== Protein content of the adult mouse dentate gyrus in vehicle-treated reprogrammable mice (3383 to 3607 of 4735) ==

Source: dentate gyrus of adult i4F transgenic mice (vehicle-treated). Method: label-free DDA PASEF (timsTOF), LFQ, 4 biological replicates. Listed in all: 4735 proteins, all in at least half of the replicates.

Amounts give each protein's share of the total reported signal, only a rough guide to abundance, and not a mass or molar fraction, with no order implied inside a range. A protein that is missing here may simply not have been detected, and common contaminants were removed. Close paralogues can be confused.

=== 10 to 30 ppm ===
gene_name	protein_name
Abca7	ATP-binding cassette sub-family A member 7
Abhd3	Phospholipase ABHD3
Acin1	Apoptotic chromatin condensation inducer in the nucleus
Acox3	Peroxisomal acyl-coenzyme A oxidase 3
Adam10	Disintegrin and metalloproteinase domain-containing protein 10
Adarb1	Double-stranded RNA-specific editase 1
Agfg1	Arf-GAP domain and FG repeat-containing protein 1
Akt3	RAC-gamma serine/threonine-protein kinase
Ankib1	Ankyrin repeat and IBR domain-containing protein 1
Arhgap31	Rho GTPase-activating protein 31
Arhgef1	Rho guanine nucleotide exchange factor 1
Arl6ip5	PRA1 family protein 3
Arpc1b	Actin-related protein 2/3 complex subunit 1B
Ate1	Arginyl-tRNA--protein transferase 1
Atg2a	Autophagy-related protein 2 homolog A
Blvra	Biliverdin reductase A
Bud23	18S rRNA (guanine-N(7))-methyltransferase
Cadps2	Calcium-dependent secretion activator 2
Carhsp1	Calcium-regulated heat stable protein 1
Cbx5	Chromobox protein homolog 5
Ccdc47	PAT complex subunit CCDC47
Ccdc88a	Girdin
Cd2bp2	CD2 antigen cytoplasmic tail-binding protein 2
Cdc42se2	CDC42 small effector protein 2
Cdh20	Cadherin-20
Cdk14	Cyclin-dependent kinase 14
Cntfr	Ciliary neurotrophic factor receptor subunit alpha
Cps1	Carbamoyl-phosphate synthase [ammonia], mitochondrial
Cpt1a	Carnitine O-palmitoyltransferase 1, liver isoform
Csad	Cysteine sulfinic acid decarboxylase
Csnk1g3	Casein kinase I isoform gamma-3
Cstf2	Cleavage stimulation factor subunit 2
Ctps2	CTP synthase 2
Ctu2	Cytoplasmic tRNA 2-thiolation protein 2
Dazap1	DAZ-associated protein 1
Ddhd1	DDHD domain containing 1
Dennd4b	DENN domain-containing protein 4B
Diaph2	Protein diaphanous homolog 2
Dnajb1	DnaJ homolog subfamily B member 1
Dnajb14	DnaJ homolog subfamily B member 14
Dnajc19	Mitochondrial import inner membrane translocase subunit TIM14
Dock3	Dedicator of cytokinesis protein 3
Ears2	Nondiscriminating glutamyl-tRNA synthetase EARS2, mitochondrial
Eif4b	Eukaryotic translation initiation factor 4B
Eif4ebp2	Eukaryotic translation initiation factor 4E-binding protein 2
Elmo1	Engulfment and cell motility protein 1
Emc3	ER membrane protein complex subunit 3
Enpp6	Glycerophosphocholine cholinephosphodiesterase ENPP6
Exosc2	Exosome complex component RRP4
Fads1	Acyl-CoA (8-3)-desaturase
Fat4	Protocadherin Fat 4
Fbxl18	F-box and leucine-rich repeat protein 18
Fbxo45	F-box/SPRY domain-containing protein 1
Fgfr1op2	FGFR1 oncogene partner 2 homolog
Flrt2	Leucine-rich repeat transmembrane protein FLRT2
Fnbp1	Formin-binding protein 1
Fyttd1	UAP56-interacting factor
Gan	Gigaxonin
Gas2l1	GAS2-like protein 1
Gbf1	Golgi-specific brefeldin A-resistance guanine nucleotide exchange factor 1
Gclm	Glutamate--cysteine ligase regulatory subunit
Git2	ARF GTPase-activating protein GIT2
Glyr1	Cytokine-like nuclear factor N-PAC
Gm49510	SH3 domain-binding protein 1
Gmpr	GMP reductase 1
Gpt	Alanine aminotransferase 1
Grsf1	G-rich sequence factor 1
Gtf2i	General transcription factor II-I
Hcn3	Potassium/sodium hyperpolarization-activated cyclic nucleotide-gated channel 3
Hdhd3	Haloacid dehalogenase-like hydrolase domain-containing protein 3
Hemk2	Methyltransferase HEMK2
Hexa	Beta-hexosaminidase subunit alpha
Hprt1	Hypoxanthine-guanine phosphoribosyltransferase
Hspbp1	Hsp70-binding protein 1
Hydin	Hydrocephalus-inducing protein
Ica1	Islet cell autoantigen 1
Idi1	Isopentenyl-diphosphate Delta-isomerase 1
Igfbp5	Insulin-like growth factor-binding protein 5
Igtp	Immunity-related GTPase family M protein 3
Impact	Protein IMPACT
Irf3	Interferon regulatory factor 3
Itih3	Inter-alpha-trypsin inhibitor heavy chain H3
Jakmip2	Janus kinase and microtubule interacting protein 2
Jmy	Junction-mediating and -regulatory protein
Jph1	Junctophilin-1
Kcnb1	Potassium voltage-gated channel subfamily B member 1
Kctd8	BTB/POZ domain-containing protein KCTD8
Khdrbs3	KH domain-containing, RNA-binding, signal transduction-associated protein 3
Klc4	Kinesin light chain 4
Klhl11	Kelch-like protein 11
Klhl22	Kelch-like protein 22
Lias	Lipoyl synthase, mitochondrial
Lin7a	Protein lin-7 homolog A
Lipt2	Octanoyl-[acyl-carrier-protein]:protein N-octanoyltransferase LIPT2, mitochondrial
Lmcd1	LIM and cysteine-rich domains protein 1
Lnpep	Leucyl-cystinyl aminopeptidase
Lrch3	DISP complex protein LRCH3
Lrrc40	Leucine-rich repeat-containing protein 40
Lrrc4c	Leucine-rich repeat-containing protein 4C
Lrrc8d	Volume-regulated anion channel subunit LRRC8D
Lrrfip2	Leucine-rich repeat flightless-interacting protein 2
Lrrtm1	Leucine-rich repeat transmembrane neuronal protein 1
Lypla1	Acyl-protein thioesterase 1
Maea	E3 ubiquitin-protein transferase MAEA
Map3k4	Mitogen-activated protein kinase kinase kinase 4
Map3k5	Mitogen-activated protein kinase kinase kinase 5
Marcks	Myristoylated alanine-rich C-kinase substrate
Mavs	Mitochondrial antiviral-signaling protein
Mettl13	eEF1A lysine and N-terminal methyltransferase
Mfn1	Mitofusin-1
Mix23	Protein MIX23
Mms19	MMS19 nucleotide excision repair protein homolog
Mprip	Myosin phosphatase Rho-interacting protein
Mrpl21	Large ribosomal subunit protein bL21m
Mrpl4	Large ribosomal subunit protein uL4m
Mrpl45	Large ribosomal subunit protein mL45
Msh2	DNA mismatch repair protein Msh2
Mvp	Major vault protein
Naa50	N-alpha-acetyltransferase 50
Naprt	Nicotinate phosphoribosyltransferase
Nat10	RNA cytidine acetyltransferase
Ncor1	Nuclear receptor corepressor 1
Ndufb11	NADH dehydrogenase [ubiquinone] 1 beta subcomplex subunit 11, mitochondrial
Nek9	Serine/threonine-protein kinase Nek9
Nell2	Protein kinase C-binding protein NELL2
Nme7	Nucleoside diphosphate kinase homolog 7
Noct	Nocturnin
Nolc1	Nucleolar and coiled-body phosphoprotein 1
Npdc1	Neural proliferation differentiation and control protein 1
Nsdhl	Sterol-4-alpha-carboxylate 3-dehydrogenase, decarboxylating
Nsun2	RNA cytosine C(5)-methyltransferase NSUN2
Nup210	Nuclear pore membrane glycoprotein 210
Osbpl9	Oxysterol-binding protein-related protein 9
Osgep	tRNA N6-adenosine threonylcarbamoyltransferase
Ostm1	Osteopetrosis-associated transmembrane protein 1
P4ha1	Prolyl 4-hydroxylase subunit alpha-1
Palld	Palladin
Pank4	4'-phosphopantetheine phosphatase
Pde4a	3',5'-cyclic-AMP phosphodiesterase 4A
Pelo	Protein pelota homolog
Pex11b	Peroxisomal membrane protein 11B
Phactr3	Phosphatase and actin regulator 3
Phka1	Phosphorylase b kinase regulatory subunit alpha, skeletal muscle isoform
Plppr3	Phospholipid phosphatase-related protein type 3
Ppip5k1/Ppip5k2	Inositol hexakisphosphate and diphosphoinositol-pentakisphosphate kinase 1
Prdm8	PR domain zinc finger protein 8
Prex2	Phosphatidylinositol 3,4,5-trisphosphate-dependent Rac exchanger 2 protein
Prpf3	U4/U6 small nuclear ribonucleoprotein Prp3
Prrc1	Protein PRRC1
Psmb2	Proteasome subunit beta type-2
Psmd8	26S proteasome non-ATPase regulatory subunit 8
Ptpn3	Tyrosine-protein phosphatase non-receptor type 3
Ptpn4	Tyrosine-protein phosphatase non-receptor type 4
Pym1	Partner of Y14 and mago
Ranbp3	Ran-binding protein 3
Rbm4	RNA-binding protein 4
Rlbp1	Retinaldehyde-binding protein 1
Rnf2	E3 ubiquitin-protein ligase RING2
Rpa1	Replication protein A 70 kDa DNA-binding subunit
Rps19	Small ribosomal subunit protein eS19
Rras	Ras-related protein R-Ras
Rsl1d1	Ribosomal L1 domain-containing protein 1
RTRAF	RNA transcription, translation and transport factor protein
Sart3	Spliceosome associated factor 3, U4/U6 recycling protein
Scoc	Short coiled-coil protein
Sec61a1	Protein transport protein Sec61 subunit alpha isoform 1
Sema7a	Semaphorin-7A
Sf3a2	Splicing factor 3A subunit 2
Sgsm1	Small G protein signaling modulator 1
Shfl	Shiftless antiviral inhibitor of ribosomal frameshifting protein homolog
Sidt1	SID1 transmembrane family member 1
Sipa1l2	Signal-induced proliferation-associated 1-like protein 2
Skic2	Superkiller complex protein 2
Slc22a4	Solute carrier family 22 member 4
Slc7a1	High affinity cationic amino acid transporter 1
Slirp	SRA stem-loop-interacting RNA-binding protein, mitochondrial
Slitrk1	SLIT and NTRK-like protein 1
Smarcd1	SWI/SNF-related matrix-associated actin-dependent regulator of chromatin subfamily D member 1
Snw1	SNW domain-containing protein 1
Snx13	Sorting nexin-13
Snx18	Sorting nexin-18
Sorcs2	VPS10 domain-containing receptor SorCS2
Sqor	Sulfide:quinone oxidoreductase, mitochondrial
Srp72	Signal recognition particle subunit SRP72
Stat1	Signal transducer and activator of transcription 1
Stau1	Double-stranded RNA-binding protein Staufen homolog 1
Sting1	Stimulator of interferon genes protein
Stmn3	Stathmin-3
Syt11	Synaptotagmin-11
Tab3	TGF-beta-activated kinase 1 and MAP3K7-binding protein 3
Tacc2	Transforming acidic coiled-coil-containing protein 2
Tcof1	Treacle protein
Tgfb1i1	Transforming growth factor beta-1-induced transcript 1 protein
Tha1	L-threonine aldolase
Thtpa	Thiamine-triphosphatase
Tmcc2	Transmembrane and coiled-coil domains protein 2
Tmem177	Transmembrane protein 177
Tmem30a	Cell cycle control protein 50A
Tnfrsf21	Tumor necrosis factor receptor superfamily member 21
Tprkb	EKC/KEOPS complex subunit Tprkb
Trappc3	Trafficking protein particle complex subunit 3
Trmt61a	tRNA (adenine(58)-N(1))-methyltransferase catalytic subunit TRMT61A
Tsg101	Tumor susceptibility gene 101 protein
Ttll12	Tubulin--tyrosine ligase-like protein 12
Tubgcp2	Gamma-tubulin complex component 2
Txndc15	Thioredoxin domain-containing protein 15
Uap1l1	UDP-N-acetylhexosamine pyrophosphorylase-like protein 1
Ubap2	Ubiquitin-associated protein 2
Ube2b	Ubiquitin-conjugating enzyme E2 B
Ubfd1	Ubiquitin domain-containing protein UBFD1
Ubr3	E3 ubiquitin-protein ligase UBR3
Uchl5	Ubiquitin carboxyl-terminal hydrolase isozyme L5
Umps	Uridine 5'-monophosphate synthase
Unc5a	Netrin receptor UNC5A
Uros	Uroporphyrinogen-III synthase
Usp39	Ubiquitin carboxyl-terminal hydrolase 39
Vps39	Vam6/Vps39-like protein
Washc4	WASH complex subunit 4
Wdr18	WD repeat-containing protein 18
Wrnip1	ATPase WRNIP1
Xrn2	5'-3' exoribonuclease 2
Zbtb47	Zinc finger and BTB domain containing 47
Zcchc8	Zinc finger CCHC domain-containing protein 8
Zfand2b	AN1-type zinc finger protein 2B
Zyg11b	Protein zyg-11 homolog B